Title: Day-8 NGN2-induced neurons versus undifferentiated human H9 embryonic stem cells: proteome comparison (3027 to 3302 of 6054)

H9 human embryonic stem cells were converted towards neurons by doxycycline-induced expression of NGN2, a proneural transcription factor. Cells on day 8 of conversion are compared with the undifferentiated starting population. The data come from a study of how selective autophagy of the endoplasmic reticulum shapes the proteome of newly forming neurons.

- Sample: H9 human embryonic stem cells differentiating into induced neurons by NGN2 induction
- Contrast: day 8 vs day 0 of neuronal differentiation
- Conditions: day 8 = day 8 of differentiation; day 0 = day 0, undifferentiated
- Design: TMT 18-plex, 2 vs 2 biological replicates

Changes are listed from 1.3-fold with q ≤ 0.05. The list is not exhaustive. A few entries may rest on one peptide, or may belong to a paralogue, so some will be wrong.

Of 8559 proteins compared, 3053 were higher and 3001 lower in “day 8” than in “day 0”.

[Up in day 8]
- PGRMC1 [O00264]: 2.1-fold, 2/2 agree
- BBS1 [Q8NFJ9]: 2.1-fold, 2/2 agree
- RNF123 [Q5XPI4]: 2.1-fold, 2/2 agree
- RPRD1B [Q9NQG5]: 2.1-fold, 2/2 agree
- FRRS1 [Q6ZNA5]: 2.1-fold, 2/2 agree
- POMGNT1 [Q8WZA1]: 2.1-fold, 2/2 agree
- DENND3 [A2RUS2]: 2.1-fold, 2/2 agree
- SCARF2 [Q96GP6]: 2.1-fold, 2/2 agree
- FARP1 [Q9Y4F1]: 2.1-fold, 2/2 agree
- PSEN1 [P49768]: 2-fold, 2/2 agree
- NKIRAS2 [Q9NYR9]: 2-fold, 2/2 agree
- ARL3 [P36405]: 2-fold, 2/2 agree
- SDHAF2 [Q9NX18]: 2-fold, 2/2 agree
- TGFB3 [P10600]: 2-fold, 2/2 agree
- FBRS [Q9HAH7]: 2-fold, 2/2 agree
- ACADM [P11310]: 2-fold, 2/2 agree
- SARDH [Q9UL12]: 2-fold, 2/2 agree
- IRAK4 [Q9NWZ3]: 2-fold, 2/2 agree
- GANC [Q8TET4]: 2-fold, 2/2 agree
- CMTR2 [Q8IYT2]: 2-fold, 2/2 agree
- HADH [Q16836]: 2-fold, 2/2 agree
- A0A096LPI6, readthrough, Utp12 domain-containing protein: 2-fold, 2/2 agree
- MYCBP2 [O75592]: 2-fold, 2/2 agree
- CDYL2 [Q8N8U2]: 2-fold, 2/2 agree
- WNK4 [Q96J92]: 2-fold, 2/2 agree
- MRPS24 [Q96EL2]: 2-fold, 2/2 agree
- REPS2 [Q8NFH8]: 2-fold, 2/2 agree
- TMEM126A [Q9H061]: 2-fold, 2/2 agree
- RAPH1 [Q70E73]: 2-fold, 2/2 agree
- PBX2 [P40425]: 2-fold, 2/2 agree
- PARP16 [Q8N5Y8]: 2-fold, 2/2 agree
- ENTPD4 [Q9Y227]: 2-fold, 2/2 agree
- ZC3H12C [Q9C0D7]: 2-fold, 2/2 agree
- CPVL [Q9H3G5]: 2-fold, 2/2 agree
- EFCAB7 [A8K855]: 2-fold, 2/2 agree
- RMDN2 [Q96LZ7]: 2-fold, 2/2 agree
- DNMBP [Q6XZF7]: 2-fold, 2/2 agree
- UNC13B [O14795]: 2-fold, 2/2 agree
- MAPK8 [P45983]: 2-fold, 2/2 agree
- ATG7 [O95352]: 2-fold, 2/2 agree
- CAB39L [Q9H9S4]: 2-fold, 2/2 agree
- C3 [P01024]: 2-fold, 2/2 agree
- KBTBD2 [Q8IY47]: 2-fold, 2/2 agree
- NMT2 [O60551]: 2-fold, 2/2 agree
- HSD17B11 [Q8NBQ5]: 2-fold, 2/2 agree
- DOLPP1 [Q86YN1]: 2-fold, 2/2 agree
- RHOC [P08134]: 2-fold, 2/2 agree
- NEK1 [Q96PY6]: 2-fold, 2/2 agree
- ME3 [Q16798]: 2-fold, 2/2 agree
- ATP5PF [P18859]: 2-fold, 2/2 agree
- CORO1B [Q9BR76]: 2-fold, 2/2 agree
- CAMK2B [Q13554]: 2-fold, 2/2 agree
- TMEM104 [Q8NE00]: 2-fold, 2/2 agree
- NCOA6 [Q14686]: 2-fold, 2/2 agree
- PPP1R2 [P41236]: 2-fold, 2/2 agree
- NDUFA6 [P56556]: 2-fold, 2/2 agree
- CAP2 [P40123]: 2-fold, 2/2 agree
- RMDN1 [Q96DB5]: 2-fold, 2/2 agree
- UFM1 [P61960]: 2-fold, 2/2 agree
- ARHGAP33 [O14559]: 2-fold, 2/2 agree
- FAM20B [O75063]: 2-fold, 2/2 agree
- LRRC8B [Q6P9F7]: 2-fold, 2/2 agree
- JUND [P17535]: 2-fold, 2/2 agree
- FMC1 [Q96HJ9]: 2-fold, 2/2 agree
- DGUOK [Q16854]: 2-fold, 2/2 agree
- SCAMP4 [Q969E2]: 2-fold, 2/2 agree
- LRRC20 [Q8TCA0]: 2-fold, 2/2 agree
- RTCA [O00442]: 2-fold, 2/2 agree
- PPTC7 [Q8NI37]: 2-fold, 2/2 agree
- CYB5R3 [P00387]: 2-fold, 2/2 agree
- STRADB [Q9C0K7]: 2-fold, 2/2 agree
- CDK16 [Q00536]: 2-fold, 2/2 agree
- IRGQ [Q8WZA9]: 2-fold, 2/2 agree
- RAD23A [P54725]: 2-fold, 2/2 agree
- VPS11 [Q9H270]: 2-fold, 2/2 agree
- PACS1 [Q6VY07]: 2-fold, 2/2 agree
- LRP3 [O75074]: 2-fold, 2/2 agree
- PEA15 [Q15121]: 2-fold, 2/2 agree
- TTC33 [Q6PID6]: 2-fold, 2/2 agree
- RAB11FIP2 [Q7L804]: 2-fold, 2/2 agree
- CNPY3 [Q9BT09]: 2-fold, 2/2 agree
- VPS13C [Q709C8]: 2-fold, 2/2 agree
- AASDHPPT [Q9NRN7]: 2-fold, 2/2 agree
- CEP170 [Q5SW79]: 2-fold, 2/2 agree
- PPM1E [Q8WY54]: 2-fold, 2/2 agree
- HSPG2 [P98160]: 2-fold, 2/2 agree
- MEAK7 [Q6P9B6]: 2-fold, 2/2 agree
- MAST4 [O15021]: 2-fold, 2/2 agree
- TIFA [Q96CG3]: 2-fold, 2/2 agree
- NBN [O60934]: 2-fold, 2/2 agree
- PBK [Q96KB5]: 2-fold, 2/2 agree
- HSF1 [Q00613]: 2-fold, 2/2 agree
- LZIC [Q8WZA0]: 2-fold, 2/2 agree
- PHETA1 [Q8N4B1]: 2-fold, 2/2 agree
- CAPZA1 [P52907]: 2-fold, 2/2 agree
- PARD3B [Q8TEW8]: 2-fold, 2/2 agree
- SPRYD7 [Q5W111]: 2-fold, 2/2 agree
- MAPRE3 [Q9UPY8]: 2-fold, 2/2 agree
- HMBOX1 [Q6NT76]: 2-fold, 2/2 agree
- LCMT2 [O60294]: 2-fold, 2/2 agree
- FXYD6 [Q9H0Q3]: 2-fold, 2/2 agree
- MACROD1 [Q9BQ69]: 2-fold, 2/2 agree
- STAM2 [O75886]: 2-fold, 2/2 agree
- YWHAZ [P63104]: 2-fold, 2/2 agree
- RBSN [Q9H1K0]: 2-fold, 2/2 agree
- TSC1 [Q92574]: 2-fold, 2/2 agree
- CASP7 [P55210]: 2-fold, 2/2 agree
- FAT4 [Q6V0I7]: 2-fold, 2/2 agree
- PRKCG [P05129]: 2-fold, 2/2 agree
- PIK3CA [P42336]: 2-fold, 2/2 agree
- ANO6 [Q4KMQ2]: 2-fold, 2/2 agree
- SLFN5 [Q08AF3]: 2-fold, 2/2 agree
- HNRNPUL2 [Q1KMD3]: 2-fold, 2/2 agree
- RMDN3 [Q96TC7]: 2-fold, 2/2 agree
- CRIPT [Q9P021]: 2-fold, 2/2 agree
- DYNC1I2 [Q13409]: 2-fold, 2/2 agree
- PGBD2 [Q6P3X8]: 2-fold, 2/2 agree
- GALK1 [P51570]: 2-fold, 2/2 agree
- CDK17 [Q00537]: 2-fold, 2/2 agree
- DCTN4 [Q9UJW0]: 2-fold, 2/2 agree
- ABCC10 [Q5T3U5]: 2-fold, 2/2 agree
- POLH [Q9Y253]: 2-fold, 2/2 agree
- CMTM6 [Q9NX76]: 2-fold, 2/2 agree
- ATXN7L3B [Q96GX2]: 2-fold, 2/2 agree
- BCL2L2 [Q92843]: 2-fold, 2/2 agree
- ZKSCAN8 [Q15776]: 2-fold, 2/2 agree
- MCOLN3 [Q8TDD5]: 2-fold, 2/2 agree
- FXR2 [P51116]: 2-fold, 2/2 agree
- SLC25A11 [Q02978]: 2-fold, 2/2 agree
- ARMCX3 [Q9UH62]: 2-fold, 2/2 agree
- BICD1 [Q96G01]: 2-fold, 2/2 agree
- FHL1 [Q13642]: 2-fold, 2/2 agree
- RIMS3 [Q9UJD0]: 2-fold, 2/2 agree
- CALCOCO2 [Q13137]: 2-fold, 2/2 agree
- GLCCI1 [Q86VQ1]: 2-fold, 2/2 agree
- CDK5RAP3 [Q96JB5]: 2-fold, 2/2 agree
- FBXW8 [Q8N3Y1]: 1.9-fold, 2/2 agree
- GLI3 [P10071]: 1.9-fold, 2/2 agree

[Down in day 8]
- THOC1 [Q96FV9]: 2-fold, 2/2 agree
- NUP85 [Q9BW27]: 2-fold, 2/2 agree
- PNN [Q9H307]: 2-fold, 2/2 agree
- RPS14 [P62263]: 2-fold, 2/2 agree
- ROR1 [Q01973]: 2-fold, 2/2 agree
- METTL21A [Q8WXB1]: 2-fold, 2/2 agree
- CDC37 [Q16543]: 2-fold, 2/2 agree
- MCM5 [P33992]: 2-fold, 2/2 agree
- AKAP8 [O43823]: 2-fold, 2/2 agree
- CDKAL1 [Q5VV42]: 2-fold, 2/2 agree
- PDCD2 [Q16342]: 2-fold, 2/2 agree
- NUP155 [O75694]: 2-fold, 2/2 agree
- C1QBP [Q07021]: 2-fold, 2/2 agree
- DNASE2 [O00115]: 2-fold, 2/2 agree
- SHROOM3 [Q8TF72]: 2-fold, 2/2 agree
- UTP14C [Q5TAP6]: 2-fold, 2/2 agree
- ARHGAP12 [Q8IWW6]: 2-fold, 2/2 agree
- MRPS9 [P82933]: 2-fold, 2/2 agree
- NAA15 [Q9BXJ9]: 2-fold, 2/2 agree
- UGCG [Q16739]: 2-fold, 2/2 agree
- OTUD6B [Q8N6M0]: 2-fold, 2/2 agree
- RPUSD2 [Q8IZ73]: 2-fold, 2/2 agree
- EPG5 [Q9HCE0]: 2-fold, 2/2 agree
- SCARB1 [Q8WTV0]: 2-fold, 2/2 agree
- OGFOD1 [Q8N543]: 2-fold, 2/2 agree
- DNAJB5 [O75953]: 2-fold, 2/2 agree
- NKAP [Q8N5F7]: 2-fold, 2/2 agree
- MCM3 [P25205]: 2-fold, 2/2 agree
- CEP135 [Q66GS9]: 2-fold, 2/2 agree
- MAPKAPK3 [Q16644]: 2-fold, 2/2 agree
- RPL3 [P39023]: 2-fold, 2/2 agree
- RRAS [P10301]: 2-fold, 2/2 agree
- EARS2 [Q5JPH6]: 2-fold, 2/2 agree
- EIF3D [O15371]: 2-fold, 2/2 agree
- NOTCH1 [P46531]: 2-fold, 2/2 agree
- PRP4K [Q13523]: 2-fold, 2/2 agree
- LENG1 [Q96BZ8]: 2-fold, 2/2 agree
- ABRACL [Q9P1F3]: 2-fold, 2/2 agree
- PLEKHG4 [Q58EX7]: 2-fold, 2/2 agree
- STEEP1 [Q9H5V9]: 2-fold, 2/2 agree
- TTC1 [Q99614]: 2-fold, 2/2 agree
- PYCR2 [Q96C36]: 2-fold, 2/2 agree
- TNIK [Q9UKE5]: 2-fold, 2/2 agree
- EEF2 [P13639]: 2-fold, 2/2 agree
- RPL27 [P61353]: 2-fold, 2/2 agree
- ZNF100 [Q8IYN0]: 2-fold, 2/2 agree
- CCNA2 [P20248]: 2-fold, 2/2 agree
- ENO1 [P06733]: 2-fold, 2/2 agree
- MRPL52 [Q86TS9]: 2-fold, 2/2 agree
- RPL13A [P40429]: 2-fold, 2/2 agree
- ITGAV [P06756]: 2-fold, 2/2 agree
- ELAC2 [Q9BQ52]: 2-fold, 2/2 agree
- WDR33 [Q9C0J8]: 2-fold, 2/2 agree
- MYO5B [Q9ULV0]: 2-fold, 2/2 agree
- OCIAD2 [Q56VL3]: 2-fold, 2/2 agree
- SNIP1 [Q8TAD8]: 2-fold, 2/2 agree
- ATG2A [Q2TAZ0]: 2-fold, 2/2 agree
- AKAP1 [Q92667]: 2-fold, 2/2 agree
- RITA1 [Q96K30]: 2-fold, 2/2 agree
- RPS9 [P46781]: 2-fold, 2/2 agree
- RPS5 [P46782]: 1.9-fold, 2/2 agree
- USP25 [Q9UHP3]: 1.9-fold, 2/2 agree
- ZMYND8 [Q9ULU4]: 1.9-fold, 2/2 agree
- POLD1 [P28340]: 1.9-fold, 2/2 agree
- RPL7 [P18124]: 1.9-fold, 2/2 agree
- TAF9 [Q16594]: 1.9-fold, 2/2 agree
- MFGE8 [Q08431]: 1.9-fold, 2/2 agree
- VRK2 [Q86Y07]: 1.9-fold, 2/2 agree
- TKT [P29401]: 1.9-fold, 2/2 agree
- PASK [Q96RG2]: 1.9-fold, 2/2 agree
- DCBLD1 [Q8N8Z6]: 1.9-fold, 2/2 agree
- TAF7 [Q15545]: 1.9-fold, 2/2 agree
- MAP7D3 [Q8IWC1]: 1.9-fold, 2/2 agree
- SMN1 [Q16637]: 1.9-fold, 2/2 agree
- MRRF [Q96E11]: 1.9-fold, 2/2 agree
- CIB1 [Q99828]: 1.9-fold, 2/2 agree
- SYN3 [O14994]: 1.9-fold, 2/2 agree
- TOMM34 [Q15785]: 1.9-fold, 2/2 agree
- AMDHD2 [Q9Y303]: 1.9-fold, 2/2 agree
- DHX8 [Q14562]: 1.9-fold, 2/2 agree
- EFEMP1 [Q12805]: 1.9-fold, 2/2 agree
- TLN1 [Q9Y490]: 1.9-fold, 2/2 agree
- DBI [P07108]: 1.9-fold, 2/2 agree
- SBNO1 [A3KN83]: 1.9-fold, 2/2 agree
- CCDC120 [Q96HB5]: 1.9-fold, 2/2 agree
- TGIF2 [Q9GZN2]: 1.9-fold, 2/2 agree
- RPL15 [P61313]: 1.9-fold, 2/2 agree
- TFE3 [P19532]: 1.9-fold, 2/2 agree
- TGS1 [Q96RS0]: 1.9-fold, 2/2 agree
- GALNT1 [Q10472]: 1.9-fold, 2/2 agree
- CCDC88C [Q9P219]: 1.9-fold, 2/2 agree
- DNAJB12 [Q9NXW2]: 1.9-fold, 2/2 agree
- ECD [O95905]: 1.9-fold, 2/2 agree
- PDIK1L [Q8N165]: 1.9-fold, 2/2 agree
- NAA25 [Q14CX7]: 1.9-fold, 2/2 agree
- MCM7 [P33993]: 1.9-fold, 2/2 agree
- SYF2 [O95926]: 1.9-fold, 2/2 agree
- RIOK2 [Q9BVS4]: 1.9-fold, 2/2 agree
- UACA [Q9BZF9]: 1.9-fold, 2/2 agree
- CLSPN [Q9HAW4]: 1.9-fold, 2/2 agree
- UBE2J2 [Q8N2K1]: 1.9-fold, 2/2 agree
- RPS13 [P62277]: 1.9-fold, 2/2 agree
- UBR4 [Q5T4S7]: 1.9-fold, 2/2 agree
- RBMS1 [P29558]: 1.9-fold, 2/2 agree
- ZGPAT [Q8N5A5]: 1.9-fold, 2/2 agree
- MED1 [Q15648]: 1.9-fold, 2/2 agree
- CHTF18 [Q8WVB6]: 1.9-fold, 2/2 agree
- TMEM129 [A0AVI4]: 1.9-fold, 2/2 agree
- RBM27 [Q9P2N5]: 1.9-fold, 2/2 agree
- KARS1 [Q15046]: 1.9-fold, 2/2 agree
- BRIP1 [Q9BX63]: 1.9-fold, 2/2 agree
- MTREX [P42285]: 1.9-fold, 2/2 agree
- TRIM65 [Q6PJ69]: 1.9-fold, 2/2 agree
- ATR [Q13535]: 1.9-fold, 2/2 agree
- ZNF616 [Q08AN1]: 1.9-fold, 2/2 agree
- MIER1 [Q8N108]: 1.9-fold, 2/2 agree
- DDX56 [Q9NY93]: 1.9-fold, 2/2 agree
- GATAD1 [Q8WUU5]: 1.9-fold, 2/2 agree
- DYNC2I1 [Q8WVS4]: 1.9-fold, 2/2 agree
- VPS13D [Q5THJ4]: 1.9-fold, 2/2 agree
- EIF2A [Q9BY44]: 1.9-fold, 2/2 agree
- NPEPL1 [Q8NDH3]: 1.9-fold, 2/2 agree
- ATG4C [Q96DT6]: 1.9-fold, 2/2 agree
- HSPD1 [P10809]: 1.9-fold, 2/2 agree
- SNAPC1 [Q16533]: 1.9-fold, 2/2 agree
- LARS1 [Q9P2J5]: 1.9-fold, 2/2 agree
- ARHGEF40 [Q8TER5]: 1.9-fold, 2/2 agree
- TRMT12 [Q53H54]: 1.9-fold, 2/2 agree
- GNPNAT1 [Q96EK6]: 1.9-fold, 2/2 agree
- PHF20 [Q9BVI0]: 1.9-fold, 2/2 agree
- PWWP2A [Q96N64]: 1.9-fold, 2/2 agree
- SNUPN [O95149]: 1.9-fold, 2/2 agree
- MAGI1 [Q96QZ7]: 1.9-fold, 2/2 agree
- AMD1 [P17707]: 1.9-fold, 2/2 agree
- PMM2 [O15305]: 1.9-fold, 2/2 agree
- LSM1 [O15116]: 1.9-fold, 2/2 agree
- PRC1 [O43663]: 1.9-fold, 2/2 agree
- TMEM183BP [Q1AE95]: 1.9-fold, 2/2 agree